== TG 16:0_18:1_22:6 ==

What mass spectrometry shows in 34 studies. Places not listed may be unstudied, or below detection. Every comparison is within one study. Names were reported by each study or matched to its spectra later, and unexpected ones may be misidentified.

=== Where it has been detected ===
liver (Mus musculus); 3 studies
blood plasma (Homo sapiens); 2 studies
MIA PaCa-2 cells (Homo sapiens); 2 studies
ear skin (Mus musculus); 2 studies
basal ganglia (Mus musculus); 2 studies
cerebellum (Mus musculus); 2 studies
cerebral cortex (Mus musculus); 2 studies
hippocampus (Mus musculus); 2 studies
hypothalamus (Mus musculus); 2 studies
medulla (Mus musculus); 2 studies
midbrain (Mus musculus); 2 studies
olfactory bulb (Mus musculus); 2 studies
pons (Mus musculus); 2 studies
thalamus (Mus musculus); 2 studies
Angus cells (Canis lupus familiaris); 1 study
CML10C2 cells (Canis lupus familiaris); 1 study
CML6M cells (Canis lupus familiaris); 1 study
CMT12 cells (Canis lupus familiaris); 1 study
CMT27 cells (Canis lupus familiaris); 1 study
Moresco cells (Canis lupus familiaris); 1 study
Nike cells (Canis lupus familiaris); 1 study
OSA8 cells (Canis lupus familiaris); 1 study
skeletal muscle (Danio rerio); 1 study
HEK293 cells (Homo sapiens); 1 study
bone (Homo sapiens); 1 study
superior frontal grey matter (Homo sapiens); 1 study
superior frontal white matter (Homo sapiens); 1 study
superior parietal grey matter (Homo sapiens); 1 study
superior parietal white matter (Homo sapiens); 1 study
HCT116 spheroids (Homo sapiens); 1 study
HT-29 spheroids (Homo sapiens); 1 study
U2OS cells (Homo sapiens); 1 study
PANC-1 cells (Homo sapiens); 1 study
Hep3B cells (Homo sapiens); 1 study
dorsolateral prefrontal cortex (Homo sapiens); 1 study
adipocyte spheroids (Homo sapiens); 1 study
juvenile whole animal (Metacarcinus magister); 1 study
adrenal gland (Mus musculus); 1 study
brain (Mus musculus); 1 study
brown adipose tissue (Mus musculus); 1 study
eye (Mus musculus); 1 study
kidney (Mus musculus); 1 study
skeletal muscle (Mus musculus); 1 study
small intestine (Mus musculus); 1 study
testis (Mus musculus); 1 study
white adipose tissue (Mus musculus); 1 study
blood plasma (Mus musculus); 1 study
retina (Mus musculus); 1 study
lung (Mus musculus); 1 study
lung (Mus musculus with Mycobacterium tuberculosis); 1 study
adipose tissue (Mus musculus); 1 study
inguinal adipose tissue (Mus musculus); 1 study
perigonadal adipose tissue (Mus musculus); 1 study
heart (Mus musculus); 1 study
CD8+ T cells (Mus musculus); 1 study
bone marrow-derived macrophages (Mus musculus); 1 study
perigonadal white adipose tissue (Mus musculus); 1 study
blood serum (Rattus norvegicus); 1 study
blood plasma (Rattus norvegicus); 1 study
hippocampus (Rattus norvegicus); 1 study
gastrocnemius muscle (Rattus norvegicus); 1 study
heart (Rattus norvegicus); 1 study
kidney (Rattus norvegicus); 1 study
lung (Rattus norvegicus); 1 study
liver (Rattus norvegicus); 1 study

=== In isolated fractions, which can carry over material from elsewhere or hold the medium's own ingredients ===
heart, mitochondria (Mus musculus); 1 study
blood plasma, lipoprotein fractions (Mus musculus); 1 study

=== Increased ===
bone marrow-derived macrophages from mice | LPS plus IFNγ vs untreated | 10x (n=4)
human feces | colorectal cancer vs healthy controls | 3.8x (n=30)
human HCT 116 colorectal cancer spheroids | cerulenin (IC50, 48 h) vs control | 1.8x (n=5)
human MiaPaCa-2 pancreatic cancer cells | mFOLFIRINOX for 24 h vs vehicle | 5.9x (n=3)
human U2OS osteosarcoma cells expressing Dmr-PERK | dimerizer (8 h) vs untreated | 1.5x (n=3)
human U2OS osteosarcoma cells expressing Dmr-PERK | dimerizer (24 h) vs untreated | 2.4x (n=3)

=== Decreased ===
plasma of female mice with experimental autoimmune encephalomyelitis | lauric acid-rich diet vs normal chow, both with vehicle | 4.8x (n=9)
brown adipose tissue of 8-10 week old male C57BL/6J mice | Fads2 knockout vs wild type | 2.1x (n=3)
ear skin of 8-10 week old male C57BL/6J mice | Fads2 knockout vs wild type | 1.8x (n=3)
ear skin of mice at 10 weeks of age | Spade vs wild type at 10 weeks | 2.7x (n=3)
liver of 8-10 week old male C57BL/6J mice | Fads2 knockout vs wild type | 2.9x (n=3)
lung of adult female BALB/c mice | 12 weeks after Mycobacterium tuberculosis infection vs uninfected | 1.6x (n=5)
perigonadal white adipose tissue of adult mice | adipocyte-specific ATGL knockout vs control | 3.7x (n=4)